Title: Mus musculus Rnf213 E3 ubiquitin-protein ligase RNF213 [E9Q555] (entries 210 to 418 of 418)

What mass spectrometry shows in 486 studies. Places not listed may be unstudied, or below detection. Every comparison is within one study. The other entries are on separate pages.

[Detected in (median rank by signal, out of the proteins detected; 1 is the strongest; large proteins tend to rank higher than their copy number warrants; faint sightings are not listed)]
• γδT17 cells [no. 3500 of 6100 (1 study)]
• heart left ventricle [no. 3200 of 5100 (1 study)]
• Paneth cells [no. 3100 of 4600 (1 study)]
• small cell lung cancer cells [no. 3500 of 5700 (1 study)]
• Paneth cells (Mus musculus with Salmonella enterica) [no. 3100 of 4600 (1 study)]
• cardiac outflow tract [no. 3700 of 6200 (1 study)]
• muscle stem cells [no. 3900 of 6900 (1 study)]
• embryo head [no. 4100 of 7400 (1 study)]
• dorsal root ganglion [no. 4500 of 8800 (2 studies, 4100 to 4800)]
• subcutaneous white adipose tissue [no. 3700 of 6100 (3 studies, 2300 to 3800)]
• skeletal muscle [no. 4200 of 7500 (2 studies, 3500 to 4800)]
• mini-oocytes [no. 3800 of 6000 (1 study)]
• neural stem cells [no. 3900 of 6500 (2 studies, 2600 to 5300)]
• embryo [no. 3800 of 5700 (1 study)]
• brain [no. 4400 of 7600 (6 studies, 1200 to 5400)]
• kidney tubules [no. 4300 of 6600 (1 study)]
• pancreas [no. 4800 of 7900 (1 study)]
• hematopoietic progenitor cells [no. 4600 of 6600 (1 study)]
• striatum [no. 5400 of 8800 (1 study)]
• spinal cord stem cell cultures [no. 5100 of 7700 (1 study)]
• thalamus [no. 5900 of 8800 (1 study)]

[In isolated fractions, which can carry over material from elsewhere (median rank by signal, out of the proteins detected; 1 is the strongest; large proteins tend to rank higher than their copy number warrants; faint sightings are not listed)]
• J774 macrophages, light membranes [no. 10 of 3100 (1 study)]
• embryonic fibroblasts, chromatin gradient fraction 2 [no. 18 of 1900 (1 study)]
• primary myoblasts, cytoplasm [no. 130 of 3800 (1 study)]
• dermal microvascular endothelial cells, extracellular vesicles [no. 240 of 3300 (1 study)]
• pancreatic cancer cells, culture medium [no. 250 of 2800 (1 study)]
• macrophages, ribosomes [no. 210 of 1400 (1 study)]
• hippocampus, synaptic membranes [no. 330 of 2900 (1 study)]
• prefrontal cortex, synaptic membranes [no. 390 of 3100 (1 study)]
• brain endothelial cells, extracellular vesicles [no. 520 of 4900 (1 study)]
• cerebellum, synaptic membranes [no. 410 of 3000 (1 study)]
• pancreas, soluble fraction [no. 490 of 4000 (1 study)]
• RAW264.7 cells, phagosomes [no. 470 of 2800 (1 study)]
• MH-S cells, extracellular vesicles [no. 600 of 4300 (1 study)]
• liver, extracellular matrix [no. 540 of 2800 (1 study)]
• splenic dendritic cells, intracellular compartment [no. 410 of 1500 (1 study)]
• embryonic stem cells, nucleus [no. 770 of 4200 (1 study)]
• bone marrow, cytoplasm [no. 1000 of 7300 (1 study)]
• liver, cytoplasm [no. 1100 of 6600 (1 study)]
• striatum, synaptic membranes [no. 770 of 3000 (1 study)]
• stem cells, chromatin [no. 970 of 4600 (1 study)]
• T-cell blasts, exosomes [no. 910 of 3500 (1 study)]
• small intestinal epithelial cells, cytosol [no. 1200 of 4900 (1 study)]
• lung, extracellular vesicles [no. 1100 of 3600 (1 study)]
• heart left ventricle, soluble fraction [no. 1300 of 5500 (1 study)]
• C2C12 cells, cytoplasm [no. 2000 of 6900 (1 study)]
• bone marrow, membranes [no. 2400 of 8500 (1 study)]

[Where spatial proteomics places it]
• 40S ribosome [E14TG2a cells]

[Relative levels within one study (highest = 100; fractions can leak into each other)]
• liver 100, kidney 61, brain 48
• spleen 100, thymus 18
• blastocyst 100, 8-cell embryo 56, morula 56, late 2-cell embryo 29, down to MII oocytes 23
• cultured microglia 100, BV-2 cells 19, microglia 17
• liver 100, kidney 77, brain 44
• small intestine 100, spleen 82, bone marrow 77, large intestine 41, down to heart 12
• fractions of neural stem cells: nucleus 100, cytosol 8, whole 5
• anterior presomitic mesoderm 100, somites 83, posterior presomitic mesoderm 38
• fractions of 4T1 cells: small extracellular vesicles 100, large extracellular vesicles 46, blebbisomes 34, 2800 g pellet 23, down to motile vesicles 7

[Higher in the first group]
• Lactobacillus reuteri lysate vs untreated, day 8 of differentiation [3T3-L1 adipocytes differentiated in culture]: 2.1-fold (n=4)
• LPS + IL-4 stimulation vs naive [primary B cells from mouse lymph nodes, activated in culture]: 4.7-fold (n=3)
• LPS and IL-4 (24 h) vs naive [CD19+ B cells sorted from lymph nodes of adult C57BL/6 mice]: 3.1-fold (n=3)
• blastocyst vs full-grown oocyte [blastocysts from C57BL/6J female x PWK/PhJ male mice, cultured in vitro from 8-cell embryos vs full-grown oocytes of C57BL/6J female mice]: quantified only in Blastocyst (n=2)
• Compound 27 Elovl1 inhibitor (5 days) vs vehicle [cytoplasmic fraction of bone marrow cells from INR leukemic mice co-cultured with bone marrow endothelial cells]: 1.7-fold (n=3)
• Compound 27 Elovl1 inhibitor (7 days) vs vehicle [membrane fraction of bone marrow cells from INR leukemic mice co-cultured with bone marrow endothelial cells]: 2.5-fold (n=3)
• MHV-A59 infection (16 h) vs mock [GM-CSF-induced bone marrow-derived dendritic cells from mice]: 2.8-fold (n=3)
• LPS vs untreated [bone marrow-derived macrophages of C57BL/6 mice differentiated in culture with CSF1]: 1.7-fold (n=3)
• M1 polarisation vs M0, wild-type macrophages [conditioned medium (secretome) of cultured wild-type mouse bone marrow-derived macrophages]: 3.1-fold (n=4)
• LPS (10 ng/ml, 24 h) vs untreated [bone marrow-derived macrophages differentiated in vitro with M-CSF from C57BL/6J mice]: 1.6-fold (n=4)
• 4 weeks vs 1 week of age [brain of C57BL/6J mice]: 5.5-fold (n=9)
• interferon gamma vs untreated [cultured Kras-driven mouse cancer cells (PMXS vector control line)]: 1.5-fold (n=3)
• DSS colitis day 10 vs healthy [decellularized extracellular matrix of colon from mice]: 2.3-fold (n=5)
• lysolecithin lesion at 7 dpi vs no injection [corpus callosum of mice]: quantified only in 7 dpi (n=4)
• lysolecithin lesion at 14 dpi vs no injection [corpus callosum of mice]: quantified only in 14 dpi (n=5)
• Usp30 knockout vs wild type, IL-2 maintained [in vitro activated cytotoxic T lymphocytes from mouse, maintained in IL-2]: 1.6-fold (n=4)
• Usp30 knockout vs wild type, both restimulated with anti-CD3 for 4.5 h plus cycloheximide [in vitro activated cytotoxic T lymphocytes from mouse, maintained in IL-2]: 1.6-fold (n=4)
• treated vs untreated [distal colon of mice]: 1.6-fold (n=8)
• CYLD-deficient vs wild-type, day 3 of reprogramming [mouse embryonic fibroblasts and early iPSC colonies during reprogramming with Yamanaka factors]: 2.7-fold (n=3)
• CYLD-deficient vs wild-type, day 4 of reprogramming [mouse embryonic fibroblasts and early iPSC colonies during reprogramming with Yamanaka factors]: 1.6-fold (n=3)
• Clpp knockout vs control, both with non-targeting siRNA [immortalized mouse embryonic fibroblasts]: 2.4-fold (n=3)
• Clpp knockout plus Lonp1 knockdown vs control [immortalized mouse embryonic fibroblasts]: 2-fold (n=3)
• 2i + LIF medium vs serum + LIF medium [46C mouse embryonic stem cells]: 3-fold (n=2)
• Becn1 knockout vs wild type, E16.5 [sorted Lin-Sca1+c-Kit+ hematopoietic stem and progenitor cells from E16.5 fetal liver of mice]: 11-fold (n=3)
• RDEB vs wild type, 3-4 weeks old [forepaws of mice]: 2.8-fold (n=3)
• 120 h vs 0 h [mouse embryonic stem cell-derived gastruloids]: 2.6-fold (n=3)
• Sindbis-eGFP vector (72 h) vs PBS injection [organotypic hippocampal slice cultures from C57BL/6 mouse pups]: quantified only in Sindbis 72 h (n=6)
• LPS (24 h) vs untreated, in wild type cells [immortalized adult-derived mouse microglial (IMG) cells]: 4.5-fold (n=3)
• LPS (24 h) vs untreated, in Kdm5b knockout cells [immortalized adult-derived mouse microglial (IMG) cells]: 3.9-fold (n=3)
• LPS (12 h) vs untreated [immortalised bone marrow-derived macrophages (iBMDM) from mice, control sgRNA]: 1.8-fold (n=4)
• Pam3CSK4 (100 ng/mL, 6 h) vs untreated [immortalized bone-marrow-derived macrophages from mice]: 1.8-fold (n=3)
• extracellular Kdo2-lipid A (1 ng/mL, 24 h) vs untreated [immortalized bone-marrow-derived macrophages from mice]: 1.7-fold (n=3)
• Pam3CSK4 priming then transfected Kdo2-lipid A vs untreated [immortalized bone-marrow-derived macrophages from mice]: 2.2-fold (n=3)
• Pam3CSK4 priming then transfected lipid IVa vs untreated [immortalized bone-marrow-derived macrophages from mice]: 1.6-fold (n=3)
• LPS (24 h) vs untreated, in MARCKS knockout cells [immortalized mouse macrophages with CRISPR MARCKS knockout]: 1.6-fold (n=3)
• wild-type Citrobacter rodentium infection vs uninfected [intestinal epithelial cells isolated from the colon of mice]: 1.3-fold (n=2)
• unilateral ureteral obstruction vs sham operation [kidney of adult mice]: 51-fold (n=5)
• sepsis-associated acute kidney injury vs sepsis without kidney injury, both 24 h after LPS [kidney of adult male C57BL/6 mice]: 2.1-fold (n=6)
• Pkd1nl/nl vs wild type [extracted fraction of kidneys from mice]: quantified only in Pkd1 nl/nl (n=4)
• liver-specific Uox knockout vs control [kidney of mice with hepatocyte-specific Uox deletion and control mice]: 1.5-fold (n=6)
• CDAHFD vs regular chow [liver of mice]: 1.6-fold (n=6)
• CCl4 vs olive oil control [liver of male C57BL/6 mice]: 1.4-fold (n=3)
• HPRT1 DsiRNA lipid nanoparticles vs no lipid nanoparticles, wild type [liver of mice]: 5.1-fold (n=3)
• HPRT1 DsiRNA lipid nanoparticles vs no lipid nanoparticles, LDLR knockout [liver of mice]: 4.8-fold (n=3)
• hepatocyte Tsc1 knockout with RagA GTP vs wild type [livers of adult female mice after 24 h fasting]: 1.3-fold (n=4)
• hepatocyte-specific Atg7 knockout vs control [cytoplasmic fraction of livers from 3-month-old C57BL/6 mice]: 4.2-fold
• hepatocyte Atg7 knockout with p62 S351A vs control [cytoplasmic fraction of livers from 3-month-old C57BL/6 mice]: 2.6-fold
• ACE2 knockout vs wild type [liver of adult mice]: 1.5-fold (n=4)
• partial hepatectomy vs control [liver of mice]: 1.6-fold (n=7)
• H5N1 NS1 mutant (7 d) vs mock [lungs of 22-week-old C57BL/6J mice]: quantified only in H5N1 NS1 7 d (n=3)
• LPS vs saline control [lung of adult male C57BL/6 mice]: 1.9-fold (n=3)
• LPS plus insulin vs saline control [lung of adult male C57BL/6 mice]: 2-fold (n=3)
• Neisseria OMVs (50 µg/mL, 24 h) vs PBS [mouse macrophages in culture]: 4.1-fold (n=3)
• LPS (100 ng/ml, 24 h) vs untrained [macrophages differentiated in culture from mouse Hoxb8 progenitors with M-CSF]: 3.7-fold (n=4)
• poly(I:C) (10 µg/ml, 24 h) vs untrained [macrophages differentiated in culture from mouse Hoxb8 progenitors with M-CSF]: 3.9-fold (n=4)
• human P301L tau AAV vs control AAV, without prior alcohol [FACS-sorted microglia from brains of adult C57BL/6 mice]: 1.6-fold (n=15)
• CpG vs mock [MutuDC dendritic cell line from mouse]: 5.4-fold (n=3)
• bafilomycin A1 vs mock [MutuDC dendritic cell line from mouse]: 1.7-fold (n=3)
• postnatal day 10 vs day 5 [oocytes isolated from mouse ovaries]: 2.1-fold (n=6)
• cerulein-induced acute pancreatitis vs sham [pancreas of mice]: 2-fold (n=6)
• IFN-γ and LPS (24 h) vs untreated [mouse RAW264.7 macrophage cell line]: 3.7-fold (n=3, technical repeats)
• IFN-γ activation vs resting [phagosomes isolated from RAW264.7 mouse macrophages]: 4.6-fold (n=3)
• LPS vs untreated, in ROSA control knockout cells [RAW264.7-Dox-Cas9 mouse macrophage cells with Cas9 induced by doxycycline]: 4.1-fold (n=3)
• Pkp2 conditional knockout vs control [right ventricle of mice]: 1.4-fold (n=5)
• high-fat diet, L-NAME and chronic hypoxia vs standard chow diet [right ventricle of adult mice]: 1.9-fold (n=4)
• early diplotene vs late pachytene spermatocytes [sorted male germ cells from mouse testis]: 2.1-fold (n=3)

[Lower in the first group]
• trametinib plus nintedanib (3 days) vs untreated [secreted proteins in concentrated culture supernatant of mouse 9091 pancreatic cancer cells]: 4.1-fold (n=3)
• trametinib plus nintedanib (7 days) vs untreated [secreted proteins in concentrated culture supernatant of mouse 9091 pancreatic cancer cells]: 6.3-fold (n=3)
• activated vs naive [primary B cells from mouse lymph nodes]: 2.3-fold (n=3)
• TLR9 ligand added vs none, in wild-type B cells stimulated with anti-IgM and anti-CD40 [splenic CD23+ B cells from mice, purified and stimulated in vitro]: 1.3-fold (n=4)
• anti-CD40 (40 h) vs naive [B cells purified from lymph nodes of adult C57BL/6 mice]: 1.6-fold (n=3)
• anti-IgM (40 h) vs naive [B cells purified from lymph nodes of adult C57BL/6 mice]: 1.8-fold (n=3)
• anti-IgM + IL-4 (40 h) vs naive [B cells purified from lymph nodes of adult C57BL/6 mice]: 1.6-fold (n=3)
• leukemia with heterozygous mutant IL7R vs control pro/pre-B cells [sorted CD45-intermediate B220-intermediate IgM-negative pro- and pre-B cell precursors from bone marrow of mice]: 3.5-fold (n=3)
• Acly shRNA knockdown vs control [mouse C3H10T1/2 cells]: 5.6-fold (n=3)
• FOXK1 overexpression vs empty vector, both activated with CD3/CD28 for 24 h [primary CD4+ T cells from mice transduced with a Foxk1 vector vs primary CD4+ T cells from mice transduced with an empty vector]: 1.5-fold (n=4)
• FOXK1 overexpression vs empty vector, both activated with CD3/CD28 for 48 h [primary CD4+ T cells from mice transduced with a Foxk1 vector vs primary CD4+ T cells from mice transduced with an empty vector]: 1.7-fold (n=4)
• CD3/CD28 activation for 24 h vs non-stimulated, empty vector [primary CD4+ T cells from mice transduced with an empty vector]: 1.5-fold (n=4)
• CpG ODN 1668 vs vehicle control [CD8+ T cells from mouse spleen expanded ex vivo]: 1.6-fold (n=5)
• CD3/CD28 stimulation for 48 h vs not stimulated, Foxk1 knockout [CD8+ T cells from wild-type mice]: 2.2-fold (n=4)
• ZNG1 mutant vs wild type, both with Beng50 [cultured mouse cells with mutant ZNG1 vs cultured mouse cells with wild-type ZNG1]: 2.4-fold (n=4)
• 24 h of epiblast-like cell induction vs untreated [mouse embryonic stem cells (E14TG2a) differentiated towards epiblast-like cells]: 2.3-fold (n=4)
• 48 h of epiblast-like cell induction vs untreated [mouse embryonic stem cells (E14TG2a) differentiated towards epiblast-like cells]: 2.5-fold (n=4)
• 72 h of epiblast-like cell induction vs untreated [mouse embryonic stem cells (E14TG2a) differentiated towards epiblast-like cells]: 2.5-fold (n=4)
• serum/LIF steady state vs 2iL ground state [mouse E14Tg2a embryonic stem cells]: 6.6-fold (n=3)
• epiblast-like stem cells (72 h) vs 2iL ground state [mouse E14Tg2a embryonic stem cells]: 2.4-fold (n=3)
• 2iL to serum/LIF for 1 day vs 2iL [mouse E14Tg2a embryonic stem cells]: 3.9-fold (n=3)
• 2iL to serum/LIF for 3 days vs 2iL [mouse E14Tg2a embryonic stem cells]: 4.1-fold (n=3); this study has 3 more such comparisons
• XO vs XX wild type [female 1.8 XX mouse embryonic stem cells]: 2-fold (n=6)
• 48 h vs 0 h [mouse embryonic stem cell-derived gastruloids]: 2.7-fold (n=3)
• 72 h vs 0 h [mouse embryonic stem cell-derived gastruloids]: 2.5-fold (n=3)
• Lrpprc knockout vs control at 7 weeks of age [Percoll-purified mitochondria from hearts of mice]: 3.3-fold (n=4)
• 6-AN/Cys@ZIF-8 (24 h) vs untreated [mouse Hepa1-6 hepatoma cells]: 1.7-fold (n=4)
• hypoxia (10% O2) 24 h vs normoxia [mouse HL-1 cardiomyocyte cells]: 2-fold (n=3)
• hypoxia (10% O2) 48 h vs normoxia [mouse HL-1 cardiomyocyte cells]: 2.4-fold (n=3)
• extracellular lipid IVa vs extracellular Kdo2-lipid A (1 ng/mL, 24 h) [immortalized bone-marrow-derived macrophages from mice]: 1.5-fold (n=3)
• liver-specific Lonp1 knockout vs wild type [liver of mice]: 1.6-fold (n=3)
• low arginine vs normal arginine medium, both with DMSO [mouse MBEC4 brain microvascular endothelial cells]: 1.7-fold (n=3)
• osmotic stress (sucrose 450 mosm/L, 24 h) vs control medium, both mock transfected [mouse embryonic fibroblast (MEF) cells]: 2.1-fold (n=5)
• osmotic stress (sucrose 450 mosm/L, 24 h) vs control medium, both Bpgm knockdown [mouse embryonic fibroblast (MEF) cells]: 2.2-fold (n=5)
• RNF185 shRNA knockdown vs empty pLKO vector control [mouse prostate cancer MPC3 cells]: 1.6-fold (n=3)
• 24 h activation with anti-CD3/CD28 vs resting, young mice [naive CD4+ T cells purified from spleens of mice]: 4-fold (n=3)
• Psmb7 knockout vs ROSA control knockout, both stimulated with LPS [RAW264.7-Dox-Cas9 mouse macrophage cells with Cas9 induced by doxycycline]: 1.6-fold (n=3)
• Ube2h conditional knockout (Vav1-Cre) vs wild type [sorted blood reticulocytes of mice]: 1.5-fold (n=3)
• Oat knockout vs heterozygous [retina of Oat mutant mouse line]: 1.7-fold (n=4)
• 14-week-old vs 4-week-old females [sciatic nerve of C57BL/6J mice]: 1.5-fold (n=3)
• fluvastatin pre-treatment vs none, both LPS + IL-4 in normal medium [splenic B cells from adult C57BL/6J mice]: 1.6-fold (n=4)
• fluvastatin pre-treatment vs none, both LPS + IL-4 in cholesterol-free medium [splenic B cells from adult C57BL/6J mice]: 2-fold (n=4)
• Marchf1 knockout vs wild type [splenic dendritic cells of mice]: 3.4-fold (n=2)

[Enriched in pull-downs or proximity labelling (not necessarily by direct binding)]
• anti-GR pull-down vs IgG pull-down, in wild-type cells [anti-GR ChIP pull-downs from mouse embryonic fibroblasts]: quantified only in wild-type GR (n=3)
• HDAC6 pull-down in wild-type vs HDAC6 knockout cells, both unstressed [anti-HDAC6 pull-downs from mouse fibroblast cells]: 2.1-fold (n=3)
• BMAL1 pull-down vs IgG, nucleolar fraction at ZT8 [pull-downs from nucleolar fractions of livers of wild-type mice vs pull-downs from pooled nucleoplasmic and nucleolar fractions of livers of wild-type mice]: quantified only in BMAL1 NO ZT8 (n=4)
• BMAL1 pull-down vs IgG, nucleolar fraction at ZT20 [pull-downs from nucleolar fractions of livers of wild-type mice vs pull-downs from pooled nucleoplasmic and nucleolar fractions of livers of wild-type mice]: quantified only in BMAL1 NO ZT20 (n=4)
• TMEM192-3xHA anti-HA LysoIP vs untagged background, cells expressing human APOE3 [anti-HA lysosome immunoprecipitates from mouse Neuro-2a neuroblastoma cells]: 12-fold (n=3)
• 3XFLAG-YAP pull-down vs 3XFLAG-Ruby pull-down [anti-FLAG pull-downs from conditionally immortalized mouse podocytes (hsMPs) expressing 3XFLAG-tagged protein]: quantified only in YAP bait (n=5)
• 3XFLAG-TAZ pull-down vs 3XFLAG-Ruby pull-down [anti-FLAG pull-downs from conditionally immortalized mouse podocytes (hsMPs) expressing 3XFLAG-tagged protein]: quantified only in TAZ bait (n=5)

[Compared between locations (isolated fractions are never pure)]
• MoVes vs small EVs [extracellular vesicles from mouse 4T1 breast cancer cells]: 13-fold lower (n=3)
• MoVes vs large EVs [extracellular vesicles from mouse 4T1 breast cancer cells]: 7.8-fold lower (n=3)
• isolated brain endothelial cells vs full brain tissue [Mus musculus]: 20-fold higher (n=4)
• GFP-positive interneurons vs GFP-negative cells, both sham [Mus musculus]: 2-fold lower (n=6)
• BFP-positive vs reporter-negative cells [FACS-sorted cells from mouse embryonic stem cell-derived gastruloids]: 1.5-fold higher (n=3)
• GFP-positive vs reporter-negative cells [FACS-sorted cells from mouse embryonic stem cell-derived gastruloids]: 4.2-fold higher (n=3)
• kidney vs brain [Mus musculus]: 1.7-fold higher (n=2)
• kidney vs liver, ZT4 [Mus musculus nuclear extract]: 2.7-fold lower (n=3)
• kidney vs liver, ZT7 [Mus musculus nuclear extract]: 3.4-fold lower (n=3)
• kidney vs liver, ZT10 [Mus musculus nuclear extract]: 2-fold lower (n=3)
• liver vs brain [Mus musculus]: 2.1-fold higher (n=2)
• liver vs brain [Mus musculus]: 2.3-fold higher (n=2)
• lung vs liver, ZT7 [Mus musculus nuclear extract]: 2.2-fold lower (n=3)
• nucleus vs whole cell input [mouse neural stem cells]: 22-fold higher (n=4)
• nucleus vs cytosol [mouse neural stem cells]: 13-fold higher (n=4)
• podocytes vs endothelial cells [Mus musculus]: 1.9-fold lower (n=5)
• posterior PSM vs anterior PSM [Mus musculus]: 2.7-fold lower (n=3)
• right atrium vs right ventricle [heart tissue of mice]: 1.6-fold higher (n=3)
• TIS vs parental cell lysate [Mus musculus T-cell blasts]: 3-fold higher (n=3)
• exosomes vs parental cell lysate [Mus musculus T-cell blasts]: 1.8-fold higher (n=3)
• exosomes vs parental cell lysate [Mus musculus T-cell blasts]: 2.6-fold higher (n=3)
• thymus vs spleen [Mus musculus]: 6.3-fold lower (n=3)

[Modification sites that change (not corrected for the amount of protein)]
• S2234 phosphorylation (E9Q555): Ybx1 shRNA knockdown vs non-targeting shRNA [mouse Ba/F3 pro-B cells expressing JAK2 V617F]: 1.5-fold lower (n=4)
• S252 phosphorylation (E9Q555): ruxolitinib and EPO vs EPO alone, wild-type JAK2 [mouse Ba/F3 pro-B cells expressing JAK2]: 1.9-fold lower (n=4)
• S274 phosphorylation (E9Q555): TNF vs untreated, both insulin-stimulated [mouse 3T3-L1 adipocytes differentiated in culture]: 2.7-fold higher (n=4)
• S274 phosphorylation (E9Q555): 24 h of epiblast-like cell induction vs untreated [mouse embryonic stem cells (E14TG2a) differentiated towards epiblast-like cells]: 2.8-fold lower (n=4)
• S274 phosphorylation (E9Q555): 72 h of epiblast-like cell induction vs untreated [mouse embryonic stem cells (E14TG2a) differentiated towards epiblast-like cells]: 4-fold lower (n=4)
• S274 phosphorylation (E9Q555): Fgfr2 lacking exon 18 fused to Bicc1 vs full-length Fgfr2 fused to Bicc1 [mouse NMuMG mammary epithelial cells stably expressing the indicated construct]: 1.6-fold higher (n=3)
• S278 phosphorylation (E9Q555): dexamethasone vs untreated, both insulin-stimulated [mouse 3T3-L1 adipocytes differentiated in culture]: 3.8-fold lower (n=4)
• S278 phosphorylation (E9Q555): 72 h of epiblast-like cell induction vs untreated [mouse embryonic stem cells (E14TG2a) differentiated towards epiblast-like cells]: 3.7-fold lower (n=4)
• S298 phosphorylation (E9Q555): 72 h of epiblast-like cell induction vs untreated [mouse embryonic stem cells (E14TG2a) differentiated towards epiblast-like cells]: quantified only in 0 min (n=4)
• S3236 phosphorylation (E9Q555): JAK2 V617F vs wild-type JAK2, both untreated [mouse Ba/F3 pro-B cells expressing JAK2]: quantified only in V617F untreated (n=4)
• S4507 phosphorylation (E9Q555): JAK2 V617F vs wild-type JAK2, both untreated [mouse Ba/F3 pro-B cells expressing JAK2]: 3.4-fold higher (n=4)
• S4507 phosphorylation (E9Q555): EPO vs untreated, wild-type JAK2 [mouse Ba/F3 pro-B cells expressing JAK2]: 2.2-fold higher (n=4)
• T2230 phosphorylation (E9Q555): insulin (100 nM, 10 min) vs no insulin, in control cells [mouse 3T3-L1 adipocytes differentiated in culture]: 2.9-fold lower (n=6)
• T2230 phosphorylation (E9Q555): TNF vs untreated, both insulin-stimulated [mouse 3T3-L1 adipocytes differentiated in culture]: 3.5-fold higher (n=4)